Protein content of extracellular vesicles released by human HEK293 cells expressing bombesin receptor subtype 3 [1-191 of 766]

Human HEK293 cells engineered to express bombesin receptor subtype 3 (BRS-3), an orphan G protein-coupled receptor of the bombesin receptor family, were grown without treatment. Extracellular vesicles were collected from the conditioned medium by differential centrifugation, with a final 100,000 g ultracentrifugation pellet, then lysed and digested for label-free mass spectrometry.

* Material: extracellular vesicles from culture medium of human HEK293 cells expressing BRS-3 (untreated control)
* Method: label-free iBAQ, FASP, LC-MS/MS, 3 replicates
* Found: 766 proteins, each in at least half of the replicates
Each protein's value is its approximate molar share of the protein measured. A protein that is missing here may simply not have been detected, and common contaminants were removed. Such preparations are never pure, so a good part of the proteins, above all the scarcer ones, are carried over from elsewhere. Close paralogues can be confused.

{"rank": 1, "gene": "H4C1", "protein name": "Histone H4", "amount (%)": 15, "found in": "3/3"}
{"rank": 2, "gene": "H2AC14/H2AC12/H2AJ/…", "protein name": "Histone H2A type 1-J", "amount (%)": 5.5, "found in": "3/3"}
{"rank": 3, "gene": "H2BC26/H2BC21/H2BC3/…", "protein name": "Histone H2B type 3-B", "amount (%)": 5.5, "found in": "3/3"}
{"rank": 4, "gene": "ACTB/ACTG1", "protein name": "Actin, cytoplasmic 1", "amount (%)": 3.2, "found in": "3/3"}
{"rank": 5, "gene": "HMGB1", "protein name": "High mobility group protein B1", "amount (%)": 2.4, "found in": "3/3"}
{"rank": 6, "gene": "H1-2", "protein name": "Histone H1.2", "amount (%)": 1.9, "found in": "3/3"}
{"rank": 7, "gene": "GAPDH", "protein name": "Glyceraldehyde-3-phosphate dehydrogenase", "amount (%)": 1.9, "found in": "3/3"}
{"rank": 8, "gene": "TUBA1B", "protein name": "Tubulin alpha-1B chain", "amount (%)": 1.8, "found in": "3/3"}
{"rank": 9, "gene": "TUBB4B/TUBB4A", "protein name": "Tubulin beta-4B chain", "amount (%)": 1.7, "found in": "3/3"}
{"rank": 10, "gene": "RPLP2", "protein name": "Large ribosomal subunit protein P2", "amount (%)": 1.5, "found in": "3/3"}
{"rank": 11, "gene": "EEF1A1/EEF1A1P5", "protein name": "Elongation factor 1-alpha 1", "amount (%)": 1.5, "found in": "3/3"}
{"rank": 12, "gene": "HSPA1B/HSPA1A", "protein name": "Heat shock 70 kDa protein 1B", "amount (%)": 1.4, "found in": "3/3"}
{"rank": 13, "gene": "RPS12", "protein name": "Small ribosomal subunit protein eS12", "amount (%)": 1.3, "found in": "3/3"}
{"rank": 14, "gene": "H3C15", "protein name": "Histone H3.2", "amount (%)": 1.3, "found in": "3/3"}
{"rank": 15, "gene": "RPL30", "protein name": "Large ribosomal subunit protein eL30", "amount (%)": 1.1, "found in": "3/3"}
{"rank": 16, "gene": "LGALS3BP", "protein name": "Galectin-3-binding protein", "amount (%)": 0.98, "found in": "3/3"}
{"rank": 17, "gene": "SET/SETSIP", "protein name": "Protein SET", "amount (%)": 0.97, "found in": "3/3"}
{"rank": 18, "gene": "RPS8", "protein name": "Small ribosomal subunit protein eS8", "amount (%)": 0.91, "found in": "3/3"}
{"rank": 19, "gene": "NCL", "protein name": "Nucleolin", "amount (%)": 0.86, "found in": "3/3"}
{"rank": 20, "gene": "NPM1", "protein name": "Nucleophosmin", "amount (%)": 0.81, "found in": "3/3"}
{"rank": 21, "gene": "RPL7A", "protein name": "Large ribosomal subunit protein eL8", "amount (%)": 0.8, "found in": "3/3"}
{"rank": 22, "gene": "RPL27", "protein name": "Large ribosomal subunit protein eL27", "amount (%)": 0.78, "found in": "3/3"}
{"rank": 23, "gene": "MFGE8", "protein name": "Lactadherin", "amount (%)": 0.77, "found in": "3/3"}
{"rank": 24, "gene": "RPL4", "protein name": "Large ribosomal subunit protein uL4", "amount (%)": 0.71, "found in": "3/3"}
{"rank": 25, "gene": "RPS19", "protein name": "Small ribosomal subunit protein eS19", "amount (%)": 0.71, "found in": "3/3"}
{"rank": 26, "gene": "RPSA", "protein name": "Small ribosomal subunit protein uS2", "amount (%)": 0.71, "found in": "3/3"}
{"rank": 27, "gene": "SRSF1", "protein name": "Serine/arginine-rich splicing factor 1", "amount (%)": 0.68, "found in": "3/3"}
{"rank": 28, "gene": "RPS18", "protein name": "Small ribosomal subunit protein uS13", "amount (%)": 0.59, "found in": "3/3"}
{"rank": 29, "gene": "PKM", "protein name": "Pyruvate kinase PKM", "amount (%)": 0.58, "found in": "3/3"}
{"rank": 30, "gene": "SRSF3", "protein name": "Serine/arginine-rich splicing factor 3", "amount (%)": 0.57, "found in": "3/3"}
{"rank": 31, "gene": "RPS25", "protein name": "Small ribosomal subunit protein eS25", "amount (%)": 0.54, "found in": "3/3"}
{"rank": 32, "gene": "SUB1", "protein name": "Activated RNA polymerase II transcriptional coactivator p15", "amount (%)": 0.54, "found in": "3/3"}
{"rank": 33, "gene": "RPS20", "protein name": "Small ribosomal subunit protein uS10", "amount (%)": 0.53, "found in": "3/3"}
{"rank": 34, "gene": "SNRPD3", "protein name": "Small nuclear ribonucleoprotein Sm D3", "amount (%)": 0.53, "found in": "3/3"}
{"rank": 35, "gene": "RPS16", "protein name": "Small ribosomal subunit protein uS9", "amount (%)": 0.52, "found in": "3/3"}
{"rank": 36, "gene": "HSP90AA1", "protein name": "Heat shock protein HSP 90-alpha", "amount (%)": 0.52, "found in": "3/3"}
{"rank": 37, "gene": "PPIA", "protein name": "Peptidyl-prolyl cis-trans isomerase A", "amount (%)": 0.49, "found in": "3/3"}
{"rank": 38, "gene": "RPL18", "protein name": "Large ribosomal subunit protein eL18", "amount (%)": 0.49, "found in": "3/3"}
{"rank": 39, "gene": "TUBB", "protein name": "Tubulin beta chain", "amount (%)": 0.45, "found in": "3/3"}
{"rank": 40, "gene": "RPL12", "protein name": "Large ribosomal subunit protein uL11", "amount (%)": 0.44, "found in": "3/3"}
{"rank": 41, "gene": "RPS3", "protein name": "Small ribosomal subunit protein uS3", "amount (%)": 0.43, "found in": "3/3"}
{"rank": 42, "gene": "RPS26/RPS26P11", "protein name": "Small ribosomal subunit protein eS26", "amount (%)": 0.43, "found in": "3/3"}
{"rank": 43, "gene": "RPL5", "protein name": "Large ribosomal subunit protein uL18", "amount (%)": 0.41, "found in": "3/3"}
{"rank": 44, "gene": "RPL14", "protein name": "Large ribosomal subunit protein eL14", "amount (%)": 0.41, "found in": "3/3"}
{"rank": 45, "gene": "RPL10", "protein name": "Large ribosomal subunit protein uL16", "amount (%)": 0.4, "found in": "3/3"}
{"rank": 46, "gene": "RACK1", "protein name": "Small ribosomal subunit protein RACK1", "amount (%)": 0.39, "found in": "3/3"}
{"rank": 47, "gene": "RPS3A", "protein name": "Small ribosomal subunit protein eS1", "amount (%)": 0.39, "found in": "3/3"}
{"rank": 48, "gene": "ENO1", "protein name": "Alpha-enolase", "amount (%)": 0.38, "found in": "3/3"}
{"rank": 49, "gene": "RPL13", "protein name": "Large ribosomal subunit protein eL13", "amount (%)": 0.38, "found in": "3/3"}
{"rank": 50, "gene": "SNRPD1", "protein name": "Small nuclear ribonucleoprotein Sm D1", "amount (%)": 0.38, "found in": "3/3"}
{"rank": 51, "gene": "RPL8", "protein name": "Large ribosomal subunit protein uL2", "amount (%)": 0.38, "found in": "3/3"}
{"rank": 52, "gene": "SNRPD2", "protein name": "Small nuclear ribonucleoprotein Sm D2", "amount (%)": 0.35, "found in": "3/3"}
{"rank": 53, "gene": "RPS4X", "protein name": "Small ribosomal subunit protein eS4, X isoform", "amount (%)": 0.35, "found in": "3/3"}
{"rank": 54, "gene": "RPL7", "protein name": "Large ribosomal subunit protein uL30", "amount (%)": 0.35, "found in": "3/3"}
{"rank": 55, "gene": "RPS27A/UBA52/UBB/…", "protein name": "Ubiquitin-ribosomal protein eS31 fusion protein", "amount (%)": 0.34, "found in": "3/3"}
{"rank": 56, "gene": "RPS17", "protein name": "Small ribosomal subunit protein eS17", "amount (%)": 0.34, "found in": "3/3"}
{"rank": 57, "gene": "RPS29", "protein name": "Small ribosomal subunit protein uS14", "amount (%)": 0.33, "found in": "3/3"}
{"rank": 58, "gene": "RPS28", "protein name": "Small ribosomal subunit protein eS28", "amount (%)": 0.33, "found in": "3/3"}
{"rank": 59, "gene": "RPS9", "protein name": "Small ribosomal subunit protein uS4", "amount (%)": 0.32, "found in": "3/3"}
{"rank": 60, "gene": "RPS10", "protein name": "Small ribosomal subunit protein eS10", "amount (%)": 0.32, "found in": "3/3"}
{"rank": 61, "gene": "RPL15", "protein name": "Large ribosomal subunit protein eL15", "amount (%)": 0.31, "found in": "3/3"}
{"rank": 62, "gene": "RAN", "protein name": "GTP-binding nuclear protein Ran", "amount (%)": 0.3, "found in": "3/3"}
{"rank": 63, "gene": "TUBB1", "protein name": "Tubulin beta-1 chain", "amount (%)": 0.3, "found in": "3/3"}
{"rank": 64, "gene": "RPL3", "protein name": "Large ribosomal subunit protein uL3", "amount (%)": 0.3, "found in": "3/3"}
{"rank": 65, "gene": "HMGB2", "protein name": "High mobility group protein B2", "amount (%)": 0.3, "found in": "3/3"}
{"rank": 66, "gene": "RPL19", "protein name": "Large ribosomal subunit protein eL19", "amount (%)": 0.29, "found in": "3/3"}
{"rank": 67, "gene": "PRDX1", "protein name": "Peroxiredoxin-1", "amount (%)": 0.29, "found in": "3/3"}
{"rank": 68, "gene": "RPL21", "protein name": "Large ribosomal subunit protein eL21", "amount (%)": 0.28, "found in": "3/3"}
{"rank": 69, "gene": "RPS14", "protein name": "Small ribosomal subunit protein uS11", "amount (%)": 0.27, "found in": "3/3"}
{"rank": 70, "gene": "RPL17", "protein name": "Large ribosomal subunit protein uL22", "amount (%)": 0.27, "found in": "3/3"}
{"rank": 71, "gene": "RPL22", "protein name": "Large ribosomal subunit protein eL22", "amount (%)": 0.27, "found in": "3/3"}
{"rank": 72, "gene": "RPS13", "protein name": "Small ribosomal subunit protein uS15", "amount (%)": 0.27, "found in": "3/3"}
{"rank": 73, "gene": "RPL32", "protein name": "Large ribosomal subunit protein eL32", "amount (%)": 0.26, "found in": "3/3"}
{"rank": 74, "gene": "H2AZ1/H2AZ2", "protein name": "Histone H2A.Z", "amount (%)": 0.26, "found in": "3/3"}
{"rank": 75, "gene": "ACTA1/ACTC1/ACTG2/…", "protein name": "Actin, alpha skeletal muscle", "amount (%)": 0.26, "found in": "3/3"}
{"rank": 76, "gene": "SERBP1", "protein name": "SERPINE1 mRNA-binding protein 1", "amount (%)": 0.26, "found in": "3/3"}
{"rank": 77, "gene": "RPS6", "protein name": "Small ribosomal subunit protein eS6", "amount (%)": 0.26, "found in": "3/3"}
{"rank": 78, "gene": "CCT2", "protein name": "T-complex protein 1 subunit beta", "amount (%)": 0.26, "found in": "3/3"}
{"rank": 79, "gene": "FTH1", "protein name": "Ferritin heavy chain", "amount (%)": 0.25, "found in": "3/3"}
{"rank": 80, "gene": "ANP32A", "protein name": "Acidic leucine-rich nuclear phosphoprotein 32 family member A", "amount (%)": 0.25, "found in": "3/3"}
{"rank": 81, "gene": "SRSF2", "protein name": "Serine/arginine-rich splicing factor 2", "amount (%)": 0.25, "found in": "3/3"}
{"rank": 82, "gene": "HSP90AB1", "protein name": "Heat shock protein HSP 90-beta", "amount (%)": 0.25, "found in": "3/3"}
{"rank": 83, "gene": "RPL27A", "protein name": "Large ribosomal subunit protein uL15", "amount (%)": 0.24, "found in": "3/3"}
{"rank": 84, "gene": "RPLP0/RPLP0P6", "protein name": "Large ribosomal subunit protein uL10", "amount (%)": 0.24, "found in": "3/3"}
{"rank": 85, "gene": "ATP5F1B", "protein name": "ATP synthase F(1) complex subunit beta, mitochondrial", "amount (%)": 0.24, "found in": "3/3"}
{"rank": 86, "gene": "HNRNPK", "protein name": "Heterogeneous nuclear ribonucleoprotein K", "amount (%)": 0.24, "found in": "3/3"}
{"rank": 87, "gene": "RPL10A", "protein name": "Large ribosomal subunit protein uL1", "amount (%)": 0.24, "found in": "3/3"}
{"rank": 88, "gene": "RPL13A", "protein name": "Large ribosomal subunit protein uL13", "amount (%)": 0.23, "found in": "3/3"}
{"rank": 89, "gene": "RPS2", "protein name": "Small ribosomal subunit protein uS5", "amount (%)": 0.23, "found in": "3/3"}
{"rank": 90, "gene": "RPS11", "protein name": "Small ribosomal subunit protein uS17", "amount (%)": 0.23, "found in": "3/3"}
{"rank": 91, "gene": "RPS24", "protein name": "Small ribosomal subunit protein eS24", "amount (%)": 0.22, "found in": "3/3"}
{"rank": 92, "gene": "NME1", "protein name": "Nucleoside diphosphate kinase A", "amount (%)": 0.21, "found in": "3/3"}
{"rank": 93, "gene": "SDCBP", "protein name": "Syntenin-1", "amount (%)": 0.21, "found in": "3/3"}
{"rank": 94, "gene": "CD81", "protein name": "CD81 antigen", "amount (%)": 0.21, "found in": "3/3"}
{"rank": 95, "gene": "ANXA5", "protein name": "Annexin A5", "amount (%)": 0.21, "found in": "3/3"}
{"rank": 96, "gene": "ANXA2/ANXA2P2", "protein name": "Annexin A2", "amount (%)": 0.21, "found in": "3/3"}
{"rank": 97, "gene": "HNRNPA3", "protein name": "Heterogeneous nuclear ribonucleoprotein A3", "amount (%)": 0.2, "found in": "3/3"}
{"rank": 98, "gene": "LDHB", "protein name": "L-lactate dehydrogenase B chain", "amount (%)": 0.2, "found in": "3/3"}
{"rank": 99, "gene": "HNRNPD", "protein name": "Heterogeneous nuclear ribonucleoprotein D0", "amount (%)": 0.2, "found in": "3/3"}
{"rank": 100, "gene": "CCT3", "protein name": "T-complex protein 1 subunit gamma", "amount (%)": 0.2, "found in": "3/3"}
{"rank": 101, "gene": "SRSF7", "protein name": "Serine/arginine-rich splicing factor 7", "amount (%)": 0.2, "found in": "3/3"}
{"rank": 102, "gene": "HNRNPA1/HNRNPA1L2", "protein name": "Heterogeneous nuclear ribonucleoprotein A1", "amount (%)": 0.2, "found in": "3/3"}
{"rank": 103, "gene": "RPL24", "protein name": "Large ribosomal subunit protein eL24", "amount (%)": 0.19, "found in": "3/3"}
{"rank": 104, "gene": "HSPD1", "protein name": "60 kDa heat shock protein, mitochondrial", "amount (%)": 0.19, "found in": "3/3"}
{"rank": 105, "gene": "CD9", "protein name": "CD9 antigen", "amount (%)": 0.18, "found in": "3/3"}
{"rank": 106, "gene": "PSMA5", "protein name": "Proteasome subunit alpha type-5", "amount (%)": 0.18, "found in": "3/3"}
{"rank": 107, "gene": "GNB1", "protein name": "Guanine nucleotide-binding protein G(I)/G(S)/G(T) subunit beta-1", "amount (%)": 0.18, "found in": "3/3"}
{"rank": 108, "gene": "EIF4A1", "protein name": "Eukaryotic initiation factor 4A-I", "amount (%)": 0.18, "found in": "3/3"}
{"rank": 109, "gene": "ANP32B", "protein name": "Acidic leucine-rich nuclear phosphoprotein 32 family member B", "amount (%)": 0.18, "found in": "3/3"}
{"rank": 110, "gene": "TCP1", "protein name": "T-complex protein 1 subunit alpha", "amount (%)": 0.18, "found in": "3/3"}
{"rank": 111, "gene": "PSMB5", "protein name": "Proteasome subunit beta type-5", "amount (%)": 0.17, "found in": "3/3"}
{"rank": 112, "gene": "CFL1", "protein name": "Cofilin-1", "amount (%)": 0.17, "found in": "3/3"}
{"rank": 113, "gene": "RPL18A", "protein name": "Large ribosomal subunit protein eL20", "amount (%)": 0.17, "found in": "3/3"}
{"rank": 114, "gene": "RPL6", "protein name": "Large ribosomal subunit protein eL6", "amount (%)": 0.16, "found in": "3/3"}
{"rank": 115, "gene": "CCT6A", "protein name": "T-complex protein 1 subunit zeta", "amount (%)": 0.16, "found in": "3/3"}
{"rank": 116, "gene": "HNRNPC", "protein name": "Heterogeneous nuclear ribonucleoproteins C1/C2", "amount (%)": 0.16, "found in": "3/3"}
{"rank": 117, "gene": "RPLP1", "protein name": "Large ribosomal subunit protein P1", "amount (%)": 0.16, "found in": "2/3"}
{"rank": 118, "gene": "RPL36", "protein name": "Large ribosomal subunit protein eL36", "amount (%)": 0.16, "found in": "3/3"}
{"rank": 119, "gene": "CKB", "protein name": "Creatine kinase B-type", "amount (%)": 0.15, "found in": "3/3"}
{"rank": 120, "gene": "FASN", "protein name": "Fatty acid synthase", "amount (%)": 0.15, "found in": "3/3"}
{"rank": 121, "gene": "HNRNPR", "protein name": "Heterogeneous nuclear ribonucleoprotein R", "amount (%)": 0.15, "found in": "3/3"}
{"rank": 122, "gene": "EEF2", "protein name": "Elongation factor 2", "amount (%)": 0.15, "found in": "3/3"}
{"rank": 123, "gene": "CLTC", "protein name": "Clathrin heavy chain 1", "amount (%)": 0.15, "found in": "3/3"}
{"rank": 124, "gene": "YWHAZ", "protein name": "14-3-3 protein zeta/delta", "amount (%)": 0.15, "found in": "3/3"}
{"rank": 125, "gene": "RPL28", "protein name": "Large ribosomal subunit protein eL28", "amount (%)": 0.14, "found in": "3/3"}
{"rank": 126, "gene": "RAP1B/RAP1BL", "protein name": "Ras-related protein Rap-1b", "amount (%)": 0.14, "found in": "3/3"}
{"rank": 127, "gene": "ADAMTS1", "protein name": "A disintegrin and metalloproteinase with thrombospondin motifs 1", "amount (%)": 0.14, "found in": "3/3"}
{"rank": 128, "gene": "AHCY", "protein name": "Adenosylhomocysteinase", "amount (%)": 0.14, "found in": "3/3"}
{"rank": 129, "gene": "RPS21", "protein name": "Small ribosomal subunit protein eS21", "amount (%)": 0.14, "found in": "3/3"}
{"rank": 130, "gene": "FAU", "protein name": "Ubiquitin-like FUBI-ribosomal protein eS30 fusion protein", "amount (%)": 0.14, "found in": "3/3"}
{"rank": 131, "gene": "SNRPN/SNRPB", "protein name": "Small nuclear ribonucleoprotein-associated protein N", "amount (%)": 0.14, "found in": "3/3"}
{"rank": 132, "gene": "CCT8", "protein name": "T-complex protein 1 subunit theta", "amount (%)": 0.14, "found in": "3/3"}
{"rank": 133, "gene": "HNRNPH1", "protein name": "Heterogeneous nuclear ribonucleoprotein H", "amount (%)": 0.13, "found in": "3/3"}
{"rank": 134, "gene": "RPL23", "protein name": "Large ribosomal subunit protein uL14", "amount (%)": 0.13, "found in": "3/3"}
{"rank": 135, "gene": "PTGES3", "protein name": "Prostaglandin E synthase 3", "amount (%)": 0.13, "found in": "3/3"}
{"rank": 136, "gene": "HSPA8", "protein name": "Heat shock cognate 71 kDa protein", "amount (%)": 0.13, "found in": "3/3"}
{"rank": 137, "gene": "MDK", "protein name": "Midkine", "amount (%)": 0.13, "found in": "3/3"}
{"rank": 138, "gene": "RPL38", "protein name": "Large ribosomal subunit protein eL38", "amount (%)": 0.13, "found in": "3/3"}
{"rank": 139, "gene": "RPS15A", "protein name": "Small ribosomal subunit protein uS8", "amount (%)": 0.12, "found in": "3/3"}
{"rank": 140, "gene": "PGK1", "protein name": "Phosphoglycerate kinase 1", "amount (%)": 0.12, "found in": "3/3"}
{"rank": 141, "gene": "MDH2", "protein name": "Malate dehydrogenase, mitochondrial", "amount (%)": 0.12, "found in": "3/3"}
{"rank": 142, "gene": "CCT4", "protein name": "T-complex protein 1 subunit delta", "amount (%)": 0.12, "found in": "3/3"}
{"rank": 143, "gene": "CCT5", "protein name": "T-complex protein 1 subunit epsilon", "amount (%)": 0.12, "found in": "3/3"}
{"rank": 144, "gene": "CCT7", "protein name": "T-complex protein 1 subunit eta", "amount (%)": 0.12, "found in": "3/3"}
{"rank": 145, "gene": "GSN", "protein name": "Gelsolin", "amount (%)": 0.12, "found in": "3/3"}
{"rank": 146, "gene": "RHOA/RHOC", "protein name": "Transforming protein RhoA", "amount (%)": 0.11, "found in": "3/3"}
{"rank": 147, "gene": "EIF5A/EIF5AL1/EIF5A2", "protein name": "Eukaryotic translation initiation factor 5A-1", "amount (%)": 0.11, "found in": "3/3"}
{"rank": 148, "gene": "ANXA6", "protein name": "Annexin A6", "amount (%)": 0.11, "found in": "3/3"}
{"rank": 149, "gene": "PSMA7", "protein name": "Proteasome subunit alpha type-7", "amount (%)": 0.11, "found in": "3/3"}
{"rank": 150, "gene": "RPL11", "protein name": "Large ribosomal subunit protein uL5", "amount (%)": 0.11, "found in": "3/3"}
{"rank": 151, "gene": "ALDOA", "protein name": "Fructose-bisphosphate aldolase A", "amount (%)": 0.11, "found in": "3/3"}
{"rank": 152, "gene": "PSMB1", "protein name": "Proteasome subunit beta type-1", "amount (%)": 0.11, "found in": "3/3"}
{"rank": 153, "gene": "YWHAE", "protein name": "14-3-3 protein epsilon", "amount (%)": 0.11, "found in": "3/3"}
{"rank": 154, "gene": "MYL6", "protein name": "Myosin light polypeptide 6", "amount (%)": 0.1, "found in": "3/3"}
{"rank": 155, "gene": "ATP1A1", "protein name": "Sodium/potassium-transporting ATPase subunit alpha-1", "amount (%)": 0.1, "found in": "3/3"}
{"rank": 156, "gene": "RPS5", "protein name": "Small ribosomal subunit protein uS7", "amount (%)": 0.1, "found in": "3/3"}
{"rank": 157, "gene": "RPL23A", "protein name": "Large ribosomal subunit protein uL23", "amount (%)": 0.1, "found in": "3/3"}
{"rank": 158, "gene": "EEF1G", "protein name": "Elongation factor 1-gamma", "amount (%)": 0.096, "found in": "3/3"}
{"rank": 159, "gene": "VIM", "protein name": "Vimentin", "amount (%)": 0.095, "found in": "3/3"}
{"rank": 160, "gene": "HNRNPA2B1", "protein name": "Heterogeneous nuclear ribonucleoproteins A2/B1", "amount (%)": 0.093, "found in": "3/3"}
{"rank": 161, "gene": "SRI", "protein name": "Sorcin", "amount (%)": 0.093, "found in": "3/3"}
{"rank": 162, "gene": "MYH9", "protein name": "Myosin-9", "amount (%)": 0.093, "found in": "3/3"}
{"rank": 163, "gene": "RPL9", "protein name": "Large ribosomal subunit protein uL6", "amount (%)": 0.093, "found in": "3/3"}
{"rank": 164, "gene": "RPN1", "protein name": "Dolichyl-diphosphooligosaccharide--protein glycosyltransferase subunit 1", "amount (%)": 0.089, "found in": "3/3"}
{"rank": 165, "gene": "CALR", "protein name": "Calreticulin", "amount (%)": 0.089, "found in": "3/3"}
{"rank": 166, "gene": "FUS", "protein name": "RNA-binding protein FUS", "amount (%)": 0.088, "found in": "3/3"}
{"rank": 167, "gene": "YBX1", "protein name": "Y-box-binding protein 1", "amount (%)": 0.087, "found in": "3/3"}
{"rank": 168, "gene": "PFN1", "protein name": "Profilin-1", "amount (%)": 0.085, "found in": "3/3"}
{"rank": 169, "gene": "MIF", "protein name": "Macrophage migration inhibitory factor", "amount (%)": 0.085, "found in": "3/3"}
{"rank": 170, "gene": "BSG", "protein name": "Basigin", "amount (%)": 0.085, "found in": "3/3"}
{"rank": 171, "gene": "TUBB8", "protein name": "Tubulin beta-8 chain", "amount (%)": 0.083, "found in": "3/3"}
{"rank": 172, "gene": "HMGB3", "protein name": "High mobility group protein B3", "amount (%)": 0.082, "found in": "3/3"}
{"rank": 173, "gene": "SLC25A5/SLC25A6", "protein name": "ADP/ATP translocase 2", "amount (%)": 0.082, "found in": "3/3"}
{"rank": 174, "gene": "TXN", "protein name": "Thioredoxin", "amount (%)": 0.08, "found in": "3/3"}
{"rank": 175, "gene": "VCP", "protein name": "Transitional endoplasmic reticulum ATPase", "amount (%)": 0.08, "found in": "3/3"}
{"rank": 176, "gene": "RPS27", "protein name": "Small ribosomal subunit protein eS27", "amount (%)": 0.079, "found in": "3/3"}
{"rank": 177, "gene": "ATP5F1A", "protein name": "ATP synthase F(1) complex subunit alpha, mitochondrial", "amount (%)": 0.078, "found in": "3/3"}
{"rank": 178, "gene": "PHB2", "protein name": "Prohibitin-2", "amount (%)": 0.078, "found in": "3/3"}
{"rank": 179, "gene": "S100A12", "protein name": "Protein S100-A12", "amount (%)": 0.077, "found in": "3/3"}
{"rank": 180, "gene": "TUBA4A", "protein name": "Tubulin alpha-4A chain", "amount (%)": 0.077, "found in": "3/3"}
{"rank": 181, "gene": "HSPA5", "protein name": "Endoplasmic reticulum chaperone BiP", "amount (%)": 0.076, "found in": "3/3"}
{"rank": 182, "gene": "ANXA1", "protein name": "Annexin A1", "amount (%)": 0.076, "found in": "3/3"}
{"rank": 183, "gene": "CALM3/CALM2/CALM1", "protein name": "Calmodulin-3", "amount (%)": 0.075, "found in": "3/3"}
{"rank": 184, "gene": "EDIL3", "protein name": "EGF-like repeat and discoidin I-like domain-containing protein 3", "amount (%)": 0.075, "found in": "3/3"}
{"rank": 185, "gene": "S100A10", "protein name": "Protein S100-A10", "amount (%)": 0.074, "found in": "3/3"}
{"rank": 186, "gene": "SOD1", "protein name": "Superoxide dismutase [Cu-Zn]", "amount (%)": 0.074, "found in": "3/3"}
{"rank": 187, "gene": "EIF3I", "protein name": "Eukaryotic translation initiation factor 3 subunit I", "amount (%)": 0.072, "found in": "3/3"}
{"rank": 188, "gene": "MACROH2A1", "protein name": "Core histone macro-H2A.1", "amount (%)": 0.071, "found in": "3/3"}
{"rank": 189, "gene": "ERH", "protein name": "Enhancer of rudimentary homolog", "amount (%)": 0.071, "found in": "3/3"}
{"rank": 190, "gene": "PGAM1", "protein name": "Phosphoglycerate mutase 1", "amount (%)": 0.071, "found in": "3/3"}
{"rank": 191, "gene": "RPL35A", "protein name": "Large ribosomal subunit protein eL33", "amount (%)": 0.069, "found in": "2/3"}

Histones, ribosomal proteins and other nuclear and cytoplasmic RNA-binding proteins rank highest, which is common in ultracentrifugation pellets that also gather nucleosome and ribonucleoprotein material from the medium. The vesicle-associated proteins galectin-3-binding protein (LGALS3BP) and lactadherin (MFGE8) are among the more abundant proteins. Values are each protein's share of the summed iBAQ (molar) intensity of the sample, not absolute amounts.